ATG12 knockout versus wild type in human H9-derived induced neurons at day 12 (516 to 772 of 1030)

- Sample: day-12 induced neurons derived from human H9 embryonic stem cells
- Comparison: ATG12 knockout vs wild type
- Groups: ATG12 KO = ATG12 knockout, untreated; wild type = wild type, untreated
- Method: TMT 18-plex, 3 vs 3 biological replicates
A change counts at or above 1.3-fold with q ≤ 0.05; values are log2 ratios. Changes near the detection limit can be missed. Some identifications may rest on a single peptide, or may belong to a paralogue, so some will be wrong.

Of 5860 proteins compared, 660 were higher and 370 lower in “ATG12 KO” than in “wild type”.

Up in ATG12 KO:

| gene name | name | log2 ratio |
| --- | --- | --- |
| PYGL | Glycogen phosphorylase, liver form | +0.6 |
| PRCP | Lysosomal Pro-X carboxypeptidase | +0.6 |
| GPC2 | Glypican-2 | +0.6 |
| AGK | Acylglycerol kinase, mitochondrial | +0.6 |
| POLA2 | DNA polymerase alpha subunit B | +0.6 |
| QSOX2 | Sulfhydryl oxidase 2 | +0.6 |
| NIPSNAP2 | Protein NipSnap homolog 2 | +0.6 |
| TPX2 | Targeting protein for Xklp2 | +0.6 |
| ABCB6 | ATP-binding cassette sub-family B member 6 | +0.6 |
| ABCD1 | ATP-binding cassette sub-family D member 1 | +0.6 |
| POGLUT3 | Protein O-glucosyltransferase 3 | +0.6 |
| RNH1 | Ribonuclease inhibitor | +0.6 |
| TGM2 | Protein-glutamine gamma-glutamyltransferase 2 | +0.6 |
| UNC45B | Protein unc-45 homolog B | +0.6 |
| P4HA2 | Prolyl 4-hydroxylase subunit alpha-2 | +0.6 |
| GSTK1 | Glutathione S-transferase kappa 1 | +0.6 |
| MRPL22 | Large ribosomal subunit protein uL22m | +0.6 |
| DPY19L3 | Protein C-mannosyl-transferase DPY19L3 | +0.6 |
| GLO1 | Lactoylglutathione lyase | +0.6 |
| ATP2C1 | Calcium-transporting ATPase type 2C member 1 | +0.6 |
| PXDN | Peroxidasin homolog | +0.6 |
| NRAS | GTPase NRas | +0.6 |
| FDXR | NADPH:adrenodoxin oxidoreductase, mitochondrial | +0.6 |
| PEX14 | Peroxisomal membrane protein PEX14 | +0.6 |
| RPL9 | Large ribosomal subunit protein uL6 | +0.6 |
| CCT6A | T-complex protein 1 subunit zeta | +0.6 |
| EMC7 | Endoplasmic reticulum membrane protein complex subunit 7 | +0.6 |
| GPX8 | Probable glutathione peroxidase 8 | +0.6 |
| PLOD1 | Procollagen-lysine,2-oxoglutarate 5-dioxygenase 1 | +0.6 |
| ALDH9A1 | 4-trimethylaminobutyraldehyde dehydrogenase | +0.6 |
| NPR2 | Atrial natriuretic peptide receptor 2 | +0.6 |
| AURKB | Aurora kinase B | +0.6 |
| DNAJC11 | DnaJ homolog subfamily C member 11 | +0.6 |
| GGCX | Vitamin K-dependent gamma-carboxylase | +0.6 |
| ARMCX1 | Armadillo repeat-containing X-linked protein 1 | +0.6 |
| IGFBP2 | Insulin-like growth factor-binding protein 2 | +0.6 |
| PSMD11 | 26S proteasome non-ATPase regulatory subunit 11 | +0.6 |
| KIRREL3 | Kin of IRRE-like protein 3 | +0.6 |
| DCTN5 | Dynactin subunit 5 | +0.6 |
| PLD3 | 5'-3' exonuclease PLD3 | +0.6 |
| ACOX3 | Peroxisomal acyl-coenzyme A oxidase 3 | +0.6 |
| DECR2 | Peroxisomal 2,4-dienoyl-CoA reductase [(3E)-enoyl-CoA-producing] | +0.6 |
| SFXN3 | Sideroflexin-3 | +0.6 |
| CNTNAP2 | Contactin-associated protein-like 2 | +0.6 |
| RAP2C | Ras-related protein Rap-2c | +0.6 |
| PSMA4 | Proteasome subunit alpha type-4 | +0.6 |
| GLB1 | Beta-galactosidase | +0.6 |
| MOSPD2 | Motile sperm domain-containing protein 2 | +0.6 |
| NRP1 | Neuropilin-1 | +0.6 |
| HSD17B10 | 3-hydroxyacyl-CoA dehydrogenase type-2 | +0.6 |
| AP3M2 | AP-3 complex subunit mu-2 | +0.6 |
| SFXN2 | Sideroflexin-2 | +0.6 |
| NEUROG2 | Neurogenin-2 | +0.6 |
| ACOT8 | Acyl-coenzyme A thioesterase 8 | +0.6 |
| YIPF1 | Protein YIPF1 | +0.6 |
| ERP44 | Endoplasmic reticulum resident protein 44 | +0.6 |
| RAP2B | Ras-related protein Rap-2b | +0.6 |
| ANAPC7 | Anaphase-promoting complex subunit 7 | +0.6 |
| WDR5 | WD repeat-containing protein 5 | +0.6 |
| RPL34 | Large ribosomal subunit protein eL34 | +0.6 |
| ATP2A2 | Sarcoplasmic/endoplasmic reticulum calcium ATPase 2 | +0.6 |
| SLC25A24 | Mitochondrial adenyl nucleotide antiporter SLC25A24 | +0.6 |
| KIF2C | Kinesin-like protein KIF2C | +0.6 |
| NME4 | Nucleoside diphosphate kinase, mitochondrial | +0.6 |
| KLHL25 | Kelch-like protein 25 | +0.6 |
| TOP1 | DNA topoisomerase 1 | +0.6 |
| CANT1 | Soluble calcium-activated nucleotidase 1 | +0.6 |
| PTPN1 | Tyrosine-protein phosphatase non-receptor type 1 | +0.6 |
| TST | Thiosulfate sulfurtransferase | +0.6 |
| PSMB5 | Proteasome subunit beta type-5 | +0.6 |
| STON2 | Stonin-2 | +0.6 |
| PDPR | Pyruvate dehydrogenase phosphatase regulatory subunit, mitochondrial | +0.6 |
| ATP8A1 | Phospholipid-transporting ATPase IA | +0.6 |
| APOO | MICOS complex subunit MIC26 | +0.6 |
| TMED1 | Transmembrane emp24 domain-containing protein 1 | +0.6 |
| GATM | Glycine amidinotransferase, mitochondrial | +0.5 |
| VWA5A | von Willebrand factor A domain-containing protein 5A | +0.5 |
| ALG1 | Chitobiosyldiphosphodolichol beta-mannosyltransferase | +0.5 |
| TRIM3 | Tripartite motif-containing protein 3 | +0.5 |
| NUDT5 | ADP-sugar pyrophosphatase | +0.5 |
| RPL38 | Large ribosomal subunit protein eL38 | +0.5 |
| AP2A2 | AP-2 complex subunit alpha-2 | +0.5 |
| RDH11 | Retinol dehydrogenase 11 | +0.5 |
| CSPG4 | Chondroitin sulfate proteoglycan 4 | +0.5 |
| WDR41 | WD repeat-containing protein 41 | +0.5 |
| MCM2 | DNA replication licensing factor MCM2 | +0.5 |
| PSMD6 | 26S proteasome non-ATPase regulatory subunit 6 | +0.5 |
| CPNE3 | Copine-3 | +0.5 |
| CYC1 | Cytochrome c1, heme protein, mitochondrial | +0.5 |
| AASS | Alpha-aminoadipic semialdehyde synthase, mitochondrial | +0.5 |
| ACTL6A | Actin-like protein 6A | +0.5 |
| LIN28A | Protein lin-28 homolog A | +0.5 |
| GPX7 | Glutathione peroxidase 7 | +0.5 |
| PLBD2 | Putative phospholipase B-like 2 | +0.5 |
| RABL3 | Rab-like protein 3 | +0.5 |
| TMEM30A | Cell cycle control protein 50A | +0.5 |
| ACSF2 | Medium-chain acyl-CoA ligase ACSF2, mitochondrial | +0.5 |
| CORO1C | Coronin-1C | +0.5 |
| POLR2J | DNA-directed RNA polymerase II subunit RPB11-a | +0.5 |
| PIGA | Phosphatidylinositol N-acetylglucosaminyltransferase subunit A | +0.5 |
| DNAJC5 | DnaJ homolog subfamily C member 5 | +0.5 |
| DPP6 | A-type potassium channel modulatory protein DPP6 | +0.5 |
| MIEF1 | Mitochondrial dynamics protein MIEF1 | +0.5 |
| ARSD | Arylsulfatase D | +0.5 |
| TAF5L | TAF5-like RNA polymerase II p300/CBP-associated factor-associated factor 65 kDa subunit 5L | +0.5 |
| CTBP1 | C-terminal-binding protein 1 | +0.5 |
| DERL2 | Derlin-2 | +0.5 |
| REEP3 | Receptor expression-enhancing protein 3 | +0.5 |
| SLC20A2 | Sodium-dependent phosphate transporter 2 | +0.5 |
| PIK3R3 | Phosphatidylinositol 3-kinase regulatory subunit gamma | +0.5 |
| VAPB | Vesicle-associated membrane protein-associated protein B/C | +0.5 |
| RAB9B | Ras-related protein Rab-9B | +0.5 |
| SNX9 | Sorting nexin-9 | +0.5 |
| UFL1 | E3 UFM1-protein ligase 1 | +0.5 |
| TMX2 | Thioredoxin-related transmembrane protein 2 | +0.5 |
| CISD2 | CDGSH iron-sulfur domain-containing protein 2 | +0.5 |
| ACOT13 | Acyl-coenzyme A thioesterase 13 | +0.5 |
| LACTB | Serine beta-lactamase-like protein LACTB, mitochondrial | +0.5 |
| PYCR2 | Pyrroline-5-carboxylate reductase 2 | +0.5 |
| AP2A1 | AP-2 complex subunit alpha-1 | +0.5 |
| KLHDC4 | Kelch domain-containing protein 4 | +0.5 |
| CORO2A | Coronin-2A | +0.5 |
| MFGE8 | Lactadherin | +0.5 |
| CTPS1 | CTP synthase 1 | +0.5 |
| POMGNT2 | Protein O-linked-mannose beta-1,4-N-acetylglucosaminyltransferase 2 | +0.5 |
| GPR180 | Integral membrane protein GPR180 | +0.5 |
| POFUT1 | GDP-fucose protein O-fucosyltransferase 1 | +0.5 |
| DPY19L1 | Protein C-mannosyl-transferase DPY19L1 | +0.5 |
| FAM234B | Protein FAM234B | +0.5 |
| PIGT | GPI-anchor transamidase component PIGT | +0.5 |
| ABCC4 | ATP-binding cassette sub-family C member 4 | +0.5 |
| SH3BP4 | SH3 domain-binding protein 4 | +0.5 |
| RPF2 | Ribosome production factor 2 homolog | +0.5 |
| COQ8A | Atypical kinase COQ8A, mitochondrial | +0.5 |
| SLC27A3 | Long-chain fatty acid transport protein 3 | +0.5 |
| ABCB7 | Iron-sulfur clusters transporter ABCB7, mitochondrial | +0.5 |
| COG6 | Conserved oligomeric Golgi complex subunit 6 | +0.5 |
| EIF2S2 | Eukaryotic translation initiation factor 2 subunit 2 | +0.5 |
| DARS1 | Aspartate--tRNA ligase, cytoplasmic | +0.5 |
| GOSR1 | E9PCW1_HUMAN Golgi SNAP receptor complex member 1 | +0.5 |
| UQCRC2 | Cytochrome b-c1 complex subunit 2, mitochondrial | +0.5 |
| PLOD3 | Multifunctional procollagen lysine hydroxylase and glycosyltransferase LH3 | +0.5 |
| GOLIM4 | Golgi integral membrane protein 4 | +0.5 |
| ESYT1 | Extended synaptotagmin-1 | +0.5 |

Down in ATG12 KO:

| gene | protein | log2 ratio |
| --- | --- | --- |
| CELF6 | CUGBP Elav-like family member 6 | -0.4 |
| WBP4 | WW domain-binding protein 4 | -0.4 |
| PIN4 | Peptidyl-prolyl cis-trans isomerase NIMA-interacting 4 | -0.4 |
| RPRD1B | Regulation of nuclear pre-mRNA domain-containing protein 1B | -0.4 |
| CADM3 | Cell adhesion molecule 3 | -0.4 |
| SPATA33 | Spermatogenesis-associated protein 33 | -0.4 |
| FAM171A2 | Protein FAM171A2 | -0.4 |
| XRCC4 | DNA repair protein XRCC4 | -0.4 |
| RNF2 | E3 ubiquitin-protein ligase RING2 | -0.4 |
| REPS2 | RalBP1-associated Eps domain-containing protein 2 | -0.4 |
| NELFB | Negative elongation factor B | -0.4 |
| SH3BGRL | Adapter SH3BGRL | -0.4 |
| PNISR | Arginine/serine-rich protein PNISR | -0.4 |
| FAM169A | Soluble lamin-associated protein of 75 kDa | -0.4 |
| FKBP3 | Peptidyl-prolyl cis-trans isomerase FKBP3 | -0.4 |
| GEMIN6 | Gem-associated protein 6 | -0.4 |
| TCERG1 | Transcription elongation regulator 1 | -0.4 |
| MED22 | Mediator of RNA polymerase II transcription subunit 22 | -0.4 |
| CRK | Adapter molecule crk | -0.4 |
| ZNF195 | Zinc finger protein 195 | -0.4 |
| CHD1L | Chromodomain-helicase-DNA-binding protein 1-like | -0.4 |
| HEATR5A | HEAT repeat-containing protein 5A | -0.4 |
| PEX19 | Peroxisomal biogenesis factor 19 | -0.4 |
| MAX | Protein max | -0.4 |
| NHEJ1 | Non-homologous end-joining factor 1 | -0.4 |
| MACROH2A2 | Core histone macro-H2A.2 | -0.4 |
| FAM114A2 | Protein FAM114A2 | -0.4 |
| RPA2 | Replication protein A 32 kDa subunit | -0.4 |
| HAT1 | Histone acetyltransferase type B catalytic subunit | -0.4 |
| HMBS | Porphobilinogen deaminase | -0.4 |
| TERF2IP | Telomeric repeat-binding factor 2-interacting protein 1 | -0.4 |
| ST18 | Suppression of tumorigenicity 18 protein | -0.4 |
| AHNAK | Neuroblast differentiation-associated protein AHNAK | -0.4 |
| KIRREL2 | Kin of IRRE-like protein 2 | -0.4 |
| KIAA1217 | Sickle tail protein homolog | -0.4 |
| GMFB | Glia maturation factor beta | -0.4 |
| MAPT | Microtubule-associated protein tau | -0.4 |
| BAG3 | BAG family molecular chaperone regulator 3 | -0.4 |
| PDCD4 | Programmed cell death protein 4 | -0.4 |
| ATP5IF1 | ATPase inhibitor, mitochondrial | -0.4 |
| TLK2 | Serine/threonine-protein kinase tousled-like 2 | -0.4 |
| ARSB | Arylsulfatase B | -0.4 |
| MIER1 | Mesoderm induction early response protein 1 | -0.4 |
| BSN | Protein bassoon | -0.4 |
| SMARCAL1 | SWI/SNF-related matrix-associated actin-dependent regulator of chromatin subfamily A-like protein 1 | -0.4 |
| WAC | WW domain-containing adapter protein with coiled-coil | -0.4 |
| PFDN4 | Prefoldin subunit 4 | -0.4 |
| H2AC7 | Histone H2A type 1-D | -0.4 |
| HDAC8 | Histone deacetylase 8 | -0.4 |
| PAPOLA | Poly(A) polymerase alpha | -0.4 |
| MAP1A | Microtubule-associated protein 1A | -0.4 |
| TGFB1 | Transforming growth factor beta-1 proprotein | -0.4 |
| EYA3 | Protein phosphatase EYA3 | -0.4 |
| MEF2D | Myocyte-specific enhancer factor 2D | -0.4 |
| ASF1A | Histone chaperone ASF1A | -0.4 |
| EIF4ENIF1 | Eukaryotic translation initiation factor 4E transporter | -0.4 |
| KIF21B | Kinesin-like protein KIF21B | -0.4 |
| RTRAF | RNA transcription, translation and transport factor protein | -0.4 |
| ZNF609 | Zinc finger protein 609 | -0.4 |
| RPAIN | RPA-interacting protein | -0.4 |
| FAM117A | Protein FAM117A | -0.4 |
| HDGFL3 | Hepatoma-derived growth factor-related protein 3 | -0.4 |
| STMN3 | Stathmin-3 | -0.4 |
| RAD23B | UV excision repair protein RAD23 homolog B | -0.4 |
| SSBP3 | Single-stranded DNA-binding protein 3 | -0.4 |
| TNKS1BP1 | 182 kDa tankyrase-1-binding protein | -0.4 |
| E2F4 | Transcription factor E2F4 | -0.4 |
| CTDP1 | RNA polymerase II subunit A C-terminal domain phosphatase | -0.4 |
| RBPMS | RNA-binding protein with multiple splicing | -0.4 |
| CELF3 | CUGBP Elav-like family member 3 | -0.4 |
| SRA1 | Steroid receptor RNA activator 1 | -0.4 |
| EIF1 | Eukaryotic translation initiation factor 1 | -0.4 |
| MAP7D3 | MAP7 domain-containing protein 3 | -0.4 |
| DCP1A | mRNA-decapping enzyme 1A | -0.4 |
| PCIF1 | mRNA (2'-O-methyladenosine-N(6)-)-methyltransferase | -0.4 |
| LGALS3BP | Galectin-3-binding protein | -0.4 |
| EPB41 | Protein 4.1 | -0.4 |
| RBM33 | RNA-binding protein 33 | -0.4 |
| CCNT1 | Cyclin-T1 | -0.4 |
| POP1 | Ribonucleases P/MRP protein subunit POP1 | -0.4 |
| NELFE | Negative elongation factor E | -0.4 |
| UBR5 | E3 ubiquitin-protein ligase UBR5 | -0.4 |
| TMEM263 | Transmembrane protein 263 | -0.4 |
| THUMPD1 | THUMP domain-containing protein 1 | -0.4 |
| APLP1 | Amyloid beta precursor like protein 1 | -0.4 |
| TKFC | Triokinase/FMN cyclase | -0.4 |
| YBX1 | Y-box-binding protein 1 | -0.4 |
| CYHR1 | CYHR1_HUMAN Cysteine and histidine-rich protein 1 | -0.4 |
| CPSF6 | Cleavage and polyadenylation specificity factor subunit 6 | -0.4 |
| SUMO1 | Small ubiquitin-related modifier 1 | -0.4 |
| BORCS6 | BLOC-1-related complex subunit 6 | -0.4 |
| SRI | Sorcin | -0.4 |
| CNOT3 | CCR4-NOT transcription complex subunit 3 | -0.4 |
| MAP2 | Microtubule-associated protein 2 | -0.4 |
| TXLNA | Alpha-taxilin | -0.4 |
| C1orf50 | Uncharacterized protein C1orf50 | -0.4 |
| SRSF8 | Serine/arginine-rich splicing factor 8 | -0.4 |
| DYNLL1 | Dynein light chain 1, cytoplasmic | -0.4 |
| HDDC2 | 5'-deoxynucleotidase HDDC2 | -0.4 |
| ORC6 | Origin recognition complex subunit 6 | -0.4 |
| RAB1B | Ras-related protein Rab-1B | -0.4 |
| NT5DC2 | 5'-nucleotidase domain-containing protein 2 | -0.4 |
| LSM6 | U6 snRNA-associated Sm-like protein LSm6 | -0.4 |
| USP40 | Ubiquitin carboxyl-terminal hydrolase 40 | -0.4 |
| UBE2I | SUMO-conjugating enzyme UBC9 | -0.4 |
| POLD3 | DNA polymerase delta subunit 3 | -0.4 |
| FEN1 | Flap endonuclease 1 | -0.4 |
| CHMP4B | Charged multivesicular body protein 4b | -0.4 |
| SESN3 | Sestrin-3 | -0.4 |
| CAST | Calpastatin | -0.4 |
| MAP3K7 | Mitogen-activated protein kinase kinase kinase 7 | -0.4 |
| BCR | Breakpoint cluster region protein | -0.4 |
| CMIP | C-Maf-inducing protein | -0.4 |